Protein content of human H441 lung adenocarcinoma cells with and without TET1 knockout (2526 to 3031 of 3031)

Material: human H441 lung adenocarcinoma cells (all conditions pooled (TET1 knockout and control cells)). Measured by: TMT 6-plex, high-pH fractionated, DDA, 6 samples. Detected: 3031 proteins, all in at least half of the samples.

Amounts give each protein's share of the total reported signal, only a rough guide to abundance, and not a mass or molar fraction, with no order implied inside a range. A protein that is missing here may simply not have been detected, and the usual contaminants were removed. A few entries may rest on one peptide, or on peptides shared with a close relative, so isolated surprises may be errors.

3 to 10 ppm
AAR2 (Protein AAR2 homolog)
ABHD16A (Phosphatidylserine lipase ABHD16A)
ALDH4A1 (Delta-1-pyrroline-5-carboxylate dehydrogenase, mitochondrial)
ALG12 (Dol-P-Man:Man(7)GlcNAc(2)-PP-Dol alpha-1,6-mannosyltransferase)
ANO10 (Anoctamin-10)
BCL9L (B-cell CLL/lymphoma 9-like protein)
BPHL (Serine hydrolase BPHL)
CAPN2 (Calpain-2 catalytic subunit)
CARMIL1 (F-actin-uncapping protein LRRC16A)
CDH11 (Cadherin-11)
CHCHD5 (Coiled-coil-helix-coiled-coil-helix domain-containing protein 5)
CLPTM1 (Putative lipid scramblase CLPTM1)
CNNM4 (Metal transporter CNNM4)
CNOT2 (CCR4-NOT transcription complex subunit 2)
COPS8 (COP9 signalosome complex subunit 8)
CSNK2A1 (Casein kinase II subunit alpha)
DCTD (Deoxycytidylate deaminase)
DCUN1D1 (DCN1-like protein 1)
DLGAP4 (Disks large-associated protein 4)
ECHDC1 (Ethylmalonyl-CoA decarboxylase)
EEFSEC (Selenocysteine-specific elongation factor)
EIF2A (Eukaryotic translation initiation factor 2A)
ELOVL1 (Very long chain fatty acid elongase 1)
EML4 (Echinoderm microtubule-associated protein-like 4)
ENOPH1 (Enolase-phosphatase E1)
FAF1 (FAS-associated factor 1)
FAM210A (Protein FAM210A)
FRK (Tyrosine-protein kinase FRK)
FSCN1 (Fascin)
FYCO1 (FYVE and coiled-coil domain-containing protein 1)
GGCT (Gamma-glutamylcyclotransferase)
GPR180 (Integral membrane protein GPR180)
GTF2B (Transcription initiation factor IIB)
GTF2F1 (General transcription factor IIF subunit 1)
HID1 (Protein HID1)
IDH3G (Isocitrate dehydrogenase [NAD] subunit gamma, mitochondrial)
IL1RAP (Interleukin-1 receptor accessory protein)
IPO9 (Importin-9)
IRF2BP2 (Interferon regulatory factor 2-binding protein 2)
KDELR1 (ER lumen protein-retaining receptor 1)
KDSR (3-ketodihydrosphingosine reductase)
KGD4 (Alpha-ketoglutarate dehydrogenase component 4)
KIAA0319L (Dyslexia-associated protein KIAA0319-like protein)
MAPK14 (Mitogen-activated protein kinase 14)
MCAT (Malonyl-CoA-acyl carrier protein transacylase, mitochondrial)
MED6 (Mediator of RNA polymerase II transcription subunit 6)
MEGF9 (Multiple epidermal growth factor-like domains protein 9)
MORF4L2 (Mortality factor 4-like protein 2)
MPC2 (Mitochondrial pyruvate carrier 2)
MRPS18B (Small ribosomal subunit protein mS40)
MRPS2 (Small ribosomal subunit protein uS2m)
MYCBP (c-Myc-binding protein)
MYO5A (Unconventional myosin-Va)
NCBP2AS2 (Protein NCBP2AS2)
NCOR2 (Nuclear receptor corepressor 2)
NOM1 (Nucleolar MIF4G domain-containing protein 1)
NUBP1 (Cytosolic Fe-S cluster assembly factor NUBP1)
ORC5 (Origin recognition complex subunit 5)
PCCA (Propionyl-CoA carboxylase alpha chain, mitochondrial)
PI4KA (Phosphatidylinositol 4-kinase alpha)
PIGK (GPI-anchor transamidase)
PITPNB (Phosphatidylinositol transfer protein beta isoform)
PLEKHA6 (Pleckstrin homology domain-containing family A member 6)
PLPP3 (Phospholipid phosphatase 3)
POLG2 (DNA polymerase subunit gamma-2)
PPIC (Peptidyl-prolyl cis-trans isomerase C)
PPM1G (Protein phosphatase 1G)
PPME1 (Protein phosphatase methylesterase 1)
PRKAG1 (5'-AMP-activated protein kinase subunit gamma-1)
PSMD9 (26S proteasome non-ATPase regulatory subunit 9)
PTCD1 (Pentatricopeptide repeat-containing protein 1, mitochondrial)
QSOX2 (Sulfhydryl oxidase 2)
RARS2 (Probable arginine--tRNA ligase, mitochondrial)
RAVER1 (Ribonucleoprotein PTB-binding 1)
RBFOX2 (RNA binding protein fox-1 homolog 2)
RDH13 (Retinol dehydrogenase 13)
RER1 (Protein RER1)
RFC3 (Replication factor C subunit 3)
RHOF (Rho-related GTP-binding protein RhoF)
SEC22A (Vesicle-trafficking protein SEC22a)
SEC24C (Protein transport protein Sec24C)
SEH1L (Nucleoporin SEH1)
SH3BGRL (Adapter SH3BGRL)
SHTN1 (Shootin-1)
SLC16A7 (Monocarboxylate transporter 2)
SLC17A5 (Sialin)
SLC20A2 (Sodium-dependent phosphate transporter 2)
SLPI (Antileukoproteinase)
SPPL2A (Signal peptide peptidase-like 2A)
SRP68 (Signal recognition particle subunit SRP68)
SUZ12 (Polycomb protein SUZ12)
SYTL2 (Synaptotagmin-like protein 2)
TADA1 (Transcriptional adapter 1)
TMEM167B (Protein kish-B)
TMEM68 (DGAT1/2-independent enzyme synthesizing storage lipids)
TNPO2 (Transportin-2)
TOM1L2 (TOM1-like protein 2)
TOR4A (Torsin-4A)
TRPM1 (Transient receptor potential cation channel subfamily M member 1)
TXLNA (Alpha-taxilin)
UBTD2 (Ubiquitin domain-containing protein 2)
URB1 (Nucleolar pre-ribosomal-associated protein 1)
WDR74 (WD repeat-containing protein 74)
WRNIP1 (ATPase WRNIP1)
XAB2 (Pre-mRNA-splicing factor SYF1)
YEATS2 (YEATS domain-containing protein 2)

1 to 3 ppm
ABLIM1 (Actin-binding LIM protein 1)
ABRAXAS1 (BRCA1-A complex subunit Abraxas 1)
ACAD10 (Acyl-CoA dehydrogenase family member 10)
ACOT7 (Cytosolic acyl coenzyme A thioester hydrolase)
ADSL (Adenylosuccinate lyase)
AFF4 (AF4/FMR2 family member 4)
AGPAT3 (1-acyl-sn-glycerol-3-phosphate acyltransferase gamma)
ALG2 (Alpha-1,3/1,6-mannosyltransferase ALG2)
APOOL (MICOS complex subunit MIC27)
ARL2 (ADP-ribosylation factor-like protein 2)
ATF2 (Cyclic AMP-dependent transcription factor ATF-2)
ATG7 (Ubiquitin-like modifier-activating enzyme ATG7)
ATOX1 (Copper transport protein ATOX1)
ATP11A (Phospholipid-transporting ATPase IH)
ATP5F1E (ATP synthase F(1) complex subunit epsilon, mitochondrial)
ATP6V1F (V-type proton ATPase subunit F)
ATPAF2 (ATP synthase mitochondrial F1 complex assembly factor 2)
BAK1 (Bcl-2 homologous antagonist/killer)
BAX (Apoptosis regulator BAX)
BTAF1 (TATA-binding protein-associated factor 172)
C1GALT1 (Glycoprotein-N-acetylgalactosamine 3-beta-galactosyltransferase 1)
CALCOCO2 (Calcium-binding and coiled-coil domain-containing protein 2)
CCN1 (CCN family member 1)
CD2BP2 (CD2 antigen cytoplasmic tail-binding protein 2)
CDC40 (Pre-mRNA-processing factor 17)
CDK9 (Cyclin-dependent kinase 9)
CDKAL1 (Threonylcarbamoyladenosine tRNA methylthiotransferase)
CDYL (Chromodomain Y-like protein)
CENPF (Centromere protein F)
CENPL (Centromere protein L)
CHAF1B (Chromatin assembly factor 1 subunit B)
CHMP4A (Charged multivesicular body protein 4a)
CHTOP (Chromatin target of PRMT1 protein)
CLMN (Calmin)
CMAS (N-acylneuraminate cytidylyltransferase)
CMPK1 (UMP-CMP kinase)
CNOT11 (CCR4-NOT transcription complex subunit 11)
CNST (Consortin)
COG1 (Conserved oligomeric Golgi complex subunit 1)
COG4 (Conserved oligomeric Golgi complex subunit 4)
COG6 (Conserved oligomeric Golgi complex subunit 6)
COG8 (Conserved oligomeric Golgi complex subunit 8)
CORO1B (Coronin-1B)
COX20 (Cytochrome c oxidase assembly protein COX20, mitochondrial)
CRTAP (Cartilage-associated protein)
CTDSP1 (Carboxy-terminal domain RNA polymerase II polypeptide A small phosphatase 1)
CUL5 (Cullin-5)
CWC27 (Spliceosome-associated protein CWC27 homolog)
CWF19L1 (CWF19-like protein 1)
CYTH3 (Cytohesin-3)
DCTN1 (Dynactin subunit 1)
DCTN2 (Dynactin subunit 2)
DCTPP1 (dCTP pyrophosphatase 1)
DHX29 (ATP-dependent RNA helicase DHX29)
DNPEP (Aspartyl aminopeptidase)
DNTTIP1 (Deoxynucleotidyltransferase terminal-interacting protein 1)
EIF2B3 (Translation initiation factor eIF2B subunit gamma)
EML2 (Echinoderm microtubule-associated protein-like 2)
ERAP2 (Endoplasmic reticulum aminopeptidase 2)
ERBB3 (Receptor tyrosine-protein kinase erbB-3)
ERCC3 (General transcription and DNA repair factor IIH helicase/translocase subunit XPB)
FARP1 (FERM, ARHGEF and pleckstrin domain-containing protein 1)
FAS (Tumor necrosis factor receptor superfamily member 6)
FDPS (Farnesyl pyrophosphate synthase)
FKBP15 (FK506-binding protein 15)
FN1 (Fibronectin)
FSAF1 (40S small subunit processome assembly factor 1)
GALNT4 (Polypeptide N-acetylgalactosaminyltransferase 4)
GALNT6 (Polypeptide N-acetylgalactosaminyltransferase 6)
GDAP1 (Ganglioside-induced differentiation-associated protein 1)
GDI1 (Rab GDP dissociation inhibitor alpha)
GET4 (Golgi to ER traffic protein 4 homolog)
GGCX (Vitamin K-dependent gamma-carboxylase)
GLMN (Glomulin)
GNG12 (Guanine nucleotide-binding protein G(I)/G(S)/G(O) subunit gamma-12)
GNL2 (Nucleolar GTP-binding protein 2)
GPATCH11 (G patch domain-containing protein 11)
GPX4 (Phospholipid hydroperoxide glutathione peroxidase GPX4)
GTF2A1 (Transcription initiation factor IIA subunit 1)
GTPBP6 (Putative GTP-binding protein 6)
GXYLT1 (Glucoside xylosyltransferase 1)
HAT1 (Histone acetyltransferase type B catalytic subunit)
HCCS (Holocytochrome c-type synthase)
HINT1 (Adenosine 5'-monophosphoramidase HINT1)
HIRA (Protein HIRA)
HIRIP3 (HIRA-interacting protein 3)
HMGA2 (High mobility group protein HMGI-C)
HS2ST1 (Heparan sulfate 2-O-sulfotransferase 1)
HSD17B7 (3-keto-steroid reductase/17-beta-hydroxysteroid dehydrogenase 7)
HSD17B8 ((3R)-3-hydroxyacyl-CoA dehydrogenase)
HYPK (Huntingtin-interacting protein K)
INTS14 (Integrator complex subunit 14)
ITCH (E3 ubiquitin-protein ligase Itchy homolog)
JPH1 (Junctophilin-1)
KCNK5 (Potassium channel subfamily K member 5)
L3MBTL3 (Lethal(3)malignant brain tumor-like protein 3)
LACTB (Serine beta-lactamase-like protein LACTB, mitochondrial)
LAD1 (Ladinin-1)
LANCL2 (LanC-like protein 2)
LEPROT (Leptin receptor gene-related protein)
LMTK2 (Serine/threonine-protein kinase LMTK2)
LPGAT1 (Acyl-CoA:lysophosphatidylglycerol acyltransferase 1)
LRRC1 (Leucine-rich repeat-containing protein 1)
LTBP3 (Latent-transforming growth factor beta-binding protein 3)
LUZP1 (Leucine zipper protein 1)
MAD2L1 (Mitotic spindle assembly checkpoint protein MAD2A)
MED23 (Mediator of RNA polymerase II transcription subunit 23)
MED24 (Mediator of RNA polymerase II transcription subunit 24)
MED4 (Mediator of RNA polymerase II transcription subunit 4)
METTL14 (N(6)-adenosine-methyltransferase non-catalytic subunit METTL14)
METTL16 (RNA N(6)-adenosine-methyltransferase METTL16)
MLF2 (Myeloid leukemia factor 2)
MOCOS (Molybdenum cofactor sulfurase)
MORC2 (ATPase MORC2)
MPHOSPH8 (M-phase phosphoprotein 8)
MRE11 (Double-strand break repair protein MRE11)
MRPL34 (Large ribosomal subunit protein bL34m)
MRPS30 (Large ribosomal subunit protein mL65)
MRPS35 (Small ribosomal subunit protein mS35)
MST1R (Macrophage-stimulating protein receptor)
MTERF4 (Transcription termination factor 4, mitochondrial)
MTPAP (Poly(A) RNA polymerase, mitochondrial)
MUC20 (Mucin-20)
MYH11 (Myosin-11)
NAALADL2 (Inactive N-acetylated-alpha-linked acidic dipeptidase-like protein 2)
NACC1 (Nucleus accumbens-associated protein 1)
NAPRT (Nicotinate phosphoribosyltransferase)
NBN (Nibrin)
NDRG3 (Protein NDRG3)
NDUFAF4 (NADH dehydrogenase [ubiquinone] 1 alpha subcomplex assembly factor 4)
NENF (Neudesin)
NFU1 (NFU1 iron-sulfur cluster scaffold homolog, mitochondrial)
NMES1 (Normal mucosa of esophagus-specific gene 1 protein)
NMI (N-myc-interactor)
NOL12 (Nucleolar protein 12)
NOL4 (Nucleolar protein 4)
NOS1AP (Carboxyl-terminal PDZ ligand of neuronal nitric oxide synthase protein)
NRBP1 (Nuclear receptor-binding protein)
NSFL1C (NSFL1 cofactor p47)
NSUN4 (5-cytosine rRNA methyltransferase NSUN4)
OGA (Protein O-GlcNAcase)
OSBP (Oxysterol-binding protein 1)
OSBPL10 (Oxysterol-binding protein-related protein 10)
OSBPL9 (Oxysterol-binding protein-related protein 9)
OXSR1 (Serine/threonine-protein kinase OSR1)
P3H1 (Prolyl 3-hydroxylase 1)
PAK1 (Serine/threonine-protein kinase PAK 1)
PAPSS1 (Bifunctional 3'-phosphoadenosine 5'-phosphosulfate synthase 1)
PARS2 (Probable proline--tRNA ligase, mitochondrial)
PCID2 (PCI domain-containing protein 2)
PDE12 (2',5'-phosphodiesterase 12)
PET100 (Protein PET100 homolog, mitochondrial)
PFKL (ATP-dependent 6-phosphofructokinase, liver type)
PHIP (PH-interacting protein)
PIK3C2A (Phosphatidylinositol 4-phosphate 3-kinase C2 domain-containing subunit alpha)
PIK3R4 (Phosphoinositide 3-kinase regulatory subunit 4)
PLA2G4A (Cytosolic phospholipase A2)
PLEKHA5 (Pleckstrin homology domain-containing family A member 5)
PLOD1 (Procollagen-lysine,2-oxoglutarate 5-dioxygenase 1)
PM20D2 (Xaa-Arg dipeptidase)
PNKP (Bifunctional polynucleotide phosphatase/kinase)
PNO1 (RNA-binding protein PNO1)
PNPLA6 (Patatin-like phospholipase domain-containing protein 6)
POLD2 (DNA polymerase delta subunit 2)
POLD3 (DNA polymerase delta subunit 3)
POLR1B (DNA-directed RNA polymerase I subunit RPA2)
POLR2C (DNA-directed RNA polymerase II subunit RPB3)
PPFIA1 (Liprin-alpha-1)
PPP1R9A (Neurabin-1)
PPP2R5C (Serine/threonine-protein phosphatase 2A 56 kDa regulatory subunit gamma isoform)
PRIM1 (DNA primase small subunit)
PRIM2 (DNA primase large subunit)
PRKCI (Protein kinase C iota type)
PRMT5 (Protein arginine N-methyltransferase 5)
PRRC2A (Protein PRRC2A)
PTRH1 (Peptidyl-tRNA hydrolase)
PTRH2 (Peptidyl-tRNA hydrolase 2, mitochondrial)
PUSL1 (tRNA pseudouridine synthase-like 1)
PVR (Poliovirus receptor)
PYCR3 (Pyrroline-5-carboxylate reductase 3)
PYGO2 (Pygopus homolog 2)
QTRT1 (Queuine tRNA-ribosyltransferase catalytic subunit 1)
RAB12 (Ras-related protein Rab-12)
RAB29 (Ras-related protein Rab-7L1)
RBBP5 (Retinoblastoma-binding protein 5)
RBM19 (Probable RNA-binding protein 19)
RBM28 (RNA-binding protein 28)
RECQL (ATP-dependent DNA helicase Q1)
REEP3 (Receptor expression-enhancing protein 3)
REEP6 (Receptor expression-enhancing protein 6)
RELA (Transcription factor p65)
REPS1 (RalBP1-associated Eps domain-containing protein 1)
RFC1 (Replication factor C subunit 1)
RNF170 (E3 ubiquitin-protein ligase RNF170)
RNPEP (Aminopeptidase B)
ROCK2 (Rho-associated protein kinase 2)
RPP25 (Ribonuclease P protein subunit p25)
RPP25L (Ribonuclease P protein subunit p25-like protein)
RPS6KA3 (Ribosomal protein S6 kinase alpha-3)
RSRC1 (Serine/Arginine-related protein 53)
RTF1 (RNA polymerase-associated protein RTF1 homolog)
SAP130 (Histone deacetylase complex subunit SAP130)
SCAF8 (SR-related and CTD-associated factor 8)
SCPEP1 (Retinoid-inducible serine carboxypeptidase)
SEC24D (Protein transport protein Sec24D)
SEC31A (Protein transport protein Sec31A)
SEC61G (Protein transport protein Sec61 subunit gamma)
SETD1A (Histone-lysine N-methyltransferase SETD1A)
SFXN2 (Sideroflexin-2)
SFXN4 (Sideroflexin-4)
SH3BGRL3 (SH3 domain-binding glutamic acid-rich-like protein 3)
SH3BP4 (SH3 domain-binding protein 4)
SKIC2 (Superkiller complex protein 2)
SLC12A7 (Solute carrier family 12 member 7)
SLC1A4 (Neutral amino acid transporter A)
SLC30A5 (Proton-coupled zinc antiporter SLC30A5)
SLC30A6 (Zinc transporter 6)
SLC35A2 (UDP-galactose translocator)
SLC35D1 (Nucleotide sugar transporter SLC35D1)
SLC35E1 (Solute carrier family 35 member E1)
SLC52A2 (Solute carrier family 52, riboflavin transporter, member 2)
SLC5A6 (Sodium-dependent multivitamin transporter)
SLC66A1 (Lysosomal amino acid transporter 1 homolog)
SLK (STE20-like serine/threonine-protein kinase)
SMARCD1 (SWI/SNF-related matrix-associated actin-dependent regulator of chromatin subfamily D member 1)
SMIM28 (Small integral membrane protein 28)
SMURF1 (E3 ubiquitin-protein ligase SMURF1)
SNX1 (Sorting nexin-1)
SPC24 (Kinetochore protein Spc24)
SPCS1 (Signal peptidase complex subunit 1)
SPNS1 (Protein spinster homolog 1)
SPOUT1 (28S rRNA (uridine-N(3))-methyltransferase)
SRCAP (Helicase SRCAP)
SRPK1 (SRSF protein kinase 1)
SRPK2 (SRSF protein kinase 2)
STAG1 (Cohesin subunit SA-1)
SUGP2 (SURP and G-patch domain-containing protein 2)
TADA3 (Transcriptional adapter 3)
TAF5 (Transcription initiation factor TFIID subunit 5)
TASOR (Protein TASOR)
TAX1BP1 (Tax1-binding protein 1)
TBP (TATA-box-binding protein)
TDRKH (Tudor and KH domain-containing protein)
TMC4 (Voltage-gated chloride channel TMC4)
TMEM30B (Cell cycle control protein 50B)
TMUB1 (Transmembrane and ubiquitin-like domain-containing protein 1)
TPP2 (Tripeptidyl-peptidase 2)
TRMT1L (tRNA (guanine(27)-N(2))-dimethyltransferase)
TRPM4 (Transient receptor potential cation channel subfamily M member 4)
TSC22D2 (TSC22 domain family protein 2)
TSN (Translin)
TXNL1 (Thioredoxin-like protein 1)
UBAC2 (Ubiquitin-associated domain-containing protein 2)
UBE3A (Ubiquitin-protein ligase E3A)
UBR7 (Putative E3 ubiquitin-protein ligase UBR7)
UFD1 (Ubiquitin recognition factor in ER-associated degradation protein 1)
UMPS (Uridine 5'-monophosphate synthase)
UNC45A (Protein unc-45 homolog A)
UQCRQ (Cytochrome b-c1 complex subunit 8)
UROD (Uroporphyrinogen decarboxylase)
VASP (Vasodilator-stimulated phosphoprotein)
WDR11 (WD repeat-containing protein 11)
WNK1 (Serine/threonine-protein kinase WNK1)
XPNPEP3 (Xaa-Pro aminopeptidase 3)
XPOT (Exportin-T)
XPR1 (Solute carrier family 53 member 1)
ZC3H4 (Zinc finger CCCH domain-containing protein 4)
ZCCHC9 (Zinc finger CCHC domain-containing protein 9)
ZDHHC6 (Palmitoyltransferase ZDHHC6)
ZMYM4 (Zinc finger MYM-type protein 4)
ZYX (Zyxin)

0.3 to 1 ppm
ACP1 (Low molecular weight phosphotyrosine protein phosphatase)
ADGRG1 (Adhesion G-protein coupled receptor G1)
ALG9 (Alpha-1,2-mannosyltransferase ALG9)
ARFGEF2 (Brefeldin A-inhibited guanine nucleotide-exchange protein 2)
BLTP2 (Bridge-like lipid transfer protein family member 2)
C11orf68 (UPF0696 protein C11orf68)
CHI3L1 (Chitinase-3-like protein 1)
CHPF2 (Chondroitin sulfate glucuronyltransferase)
CISD3 (CDGSH iron-sulfur domain-containing protein 3, mitochondrial)
CLASP1 (CLIP-associating protein 1)
CNOT1 (CCR4-NOT transcription complex subunit 1)
CNOT9 (CCR4-NOT transcription complex subunit 9)
COG2 (Conserved oligomeric Golgi complex subunit 2)
CRELD2 (Protein disulfide isomerase CRELD2)
DCTN5 (Dynactin subunit 5)
DDX51 (ATP-dependent RNA helicase DDX51)
DHX36 (ATP-dependent DNA/RNA helicase DHX36)
DHX8 (ATP-dependent RNA helicase DHX8)
EHD4 (EH domain-containing protein 4)
EIF2D (Eukaryotic translation initiation factor 2D)
EMC3 (ER membrane protein complex subunit 3)
FARS2 (Phenylalanine--tRNA ligase, mitochondrial)
FNBP4 (Formin-binding protein 4)
GALC (Galactocerebrosidase)
GPAT3 (Glycerol-3-phosphate acyltransferase 3)
GPR107 (Protein GPR107)
HACL1 (2-hydroxyacyl-CoA lyase 1)
HIKESHI (Protein Hikeshi)
HINT3 (Adenosine 5'-monophosphoramidase HINT3)
HSDL1 (Inactive hydroxysteroid dehydrogenase-like protein 1)
IGBP1 (Immunoglobulin-binding protein 1)
INTS3 (Integrator complex subunit 3)
INTS4 (Integrator complex subunit 4)
INTS5 (Integrator complex subunit 5)
IRF2BPL (Probable E3 ubiquitin-protein ligase IRF2BPL)
KDF1 (Keratinocyte differentiation factor 1)
KDM3B (Lysine-specific demethylase 3B)
KYAT3 (Kynurenine--oxoglutarate transaminase 3)
LGMN (Legumain)
LRRC40 (Leucine-rich repeat-containing protein 40)
LRRC8A (Volume-regulated anion channel subunit LRRC8A)
MAP7 (Ensconsin)
MAPK13 (Mitogen-activated protein kinase 13)
MDC1 (Mediator of DNA damage checkpoint protein 1)
MGME1 (Mitochondrial genome maintenance exonuclease 1)
MIS18A (Protein Mis18-alpha)
MPG (DNA-3-methyladenine glycosylase)
MRPS15 (Small ribosomal subunit protein uS15m)
NCAPH (Condensin complex subunit 2)
NDUFB1 (NADH dehydrogenase [ubiquinone] 1 beta subcomplex subunit 1)
NT5DC2 (5'-nucleotidase domain-containing protein 2)
NUDT19 (Acyl-coenzyme A diphosphatase NUDT19)
OGT (UDP-N-acetylglucosamine--peptide N-acetylglucosaminyltransferase 110 kDa subunit)
ORC4 (Origin recognition complex subunit 4)
PLA2G15 (Lysosomal phospholipase A and acyltransferase)
PLAUR (Urokinase plasminogen activator surface receptor)
POLA2 (DNA polymerase alpha subunit B)
POLR1D (DNA-directed RNA polymerases I and III subunit RPAC2)
POLR2I (DNA-directed RNA polymerase II subunit RPB9)
PPIL4 (Peptidyl-prolyl cis-trans isomerase-like 4)
PPP2R5E (Serine/threonine-protein phosphatase 2A 56 kDa regulatory subunit epsilon isoform)
PREPL (Prolyl endopeptidase-like)
PTPA (Serine/threonine-protein phosphatase 2A activator)
RPRD2 (Regulation of nuclear pre-mRNA domain-containing protein 2)
SEPTIN10 (Septin-10)
SIPA1 (Signal-induced proliferation-associated protein 1)
SLC4A7 (Sodium bicarbonate cotransporter 3)
SNX14 (Sorting nexin-14)
SPTBN2 (Spectrin beta chain, non-erythrocytic 2)
STIM2 (Stromal interaction molecule 2)
STRN3 (Striatin-3)
TAPBP (Tapasin)
TEX10 (Testis-expressed protein 10)
TRIAP1 (TP53-regulated inhibitor of apoptosis 1)
TSNAX (Translin-associated protein X)
TSR1 (Pre-rRNA-processing protein TSR1 homolog)
UBA2 (SUMO-activating enzyme subunit 2)
UBE3C (Ubiquitin-protein ligase E3C)
UBR4 (E3 ubiquitin-protein ligase UBR4)
UQCRB (Cytochrome b-c1 complex subunit 7)
USF1 (Upstream stimulatory factor 1)
USP36 (Ubiquitin carboxyl-terminal hydrolase 36)
UTP6 (U3 small nucleolar RNA-associated protein 6 homolog)
VARS2 (Valine--tRNA ligase, mitochondrial)
VPS28 (Vacuolar protein sorting-associated protein 28 homolog)
YES1 (Tyrosine-protein kinase Yes)

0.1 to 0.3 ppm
AHSA1 (Activator of 90 kDa heat shock protein ATPase homolog 1)
ARHGEF2 (Rho guanine nucleotide exchange factor 2)
ATP8B1 (Phospholipid-transporting ATPase IC)
CCDC12 (Coiled-coil domain-containing protein 12)
CDCA3 (Cell division cycle-associated protein 3)
CDK1 (Cyclin-dependent kinase 1)
CHLSN (Protein cholesin)
COQ8A (Atypical kinase COQ8A, mitochondrial)
DNAJB2 (DnaJ homolog subfamily B member 2)
GCC1 (GRIP and coiled-coil domain-containing protein 1)
GUF1 (Translation factor GUF1, mitochondrial)
HNRNPCL1 (Heterogeneous nuclear ribonucleoprotein C-like 1)
MAN2A2 (Alpha-mannosidase 2x)
MAP2K3 (Dual specificity mitogen-activated protein kinase kinase 3)
NDUFA13 (NADH dehydrogenase [ubiquinone] 1 alpha subcomplex subunit 13)
NHERF1 (Na(+)/H(+) exchange regulatory cofactor NHE-RF1)
NIT2 (Omega-amidase NIT2)
PCNT (Pericentrin)
RBM12 (RNA-binding protein 12)
SIL1 (Nucleotide exchange factor SIL1)
SP140L (Nuclear body protein SP140-like protein)
TMA16 (Translation machinery-associated protein 16)
TRIM2 (Tripartite motif-containing protein 2)
UACA (Uveal autoantigen with coiled-coil domains and ankyrin repeats)
VLDLR (Very low-density lipoprotein receptor)

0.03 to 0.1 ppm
CDH4 (Cadherin-4)
DIPK2A (Divergent protein kinase domain 2A)
DNAJC10 (DnaJ homolog subfamily C member 10)
EZH2 (Histone-lysine N-methyltransferase EZH2)
GLOD4 (Glyoxalase domain-containing protein 4)
GPX1 (Glutathione peroxidase 1)
INTS1 (Integrator complex subunit 1)
ITGA1 (Integrin alpha-1)
KNOP1 (Lysine-rich nucleolar protein 1)
MALSU1 (Mitochondrial assembly of ribosomal large subunit protein 1)
MED14 (Mediator of RNA polymerase II transcription subunit 14)
MRPS21 (Small ribosomal subunit protein bS21m)
POLRMT (DNA-directed RNA polymerase, mitochondrial)
RAP1GDS1 (Rap1 GTPase-GDP dissociation stimulator 1)
SLC4A1 (Band 3 anion transport protein)
TRABD (TraB domain-containing protein)
WDR55 (WD repeat-containing protein 55)

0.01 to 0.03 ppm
COQ5 (2-methoxy-6-polyprenyl-1,4-benzoquinol methylase, mitochondrial)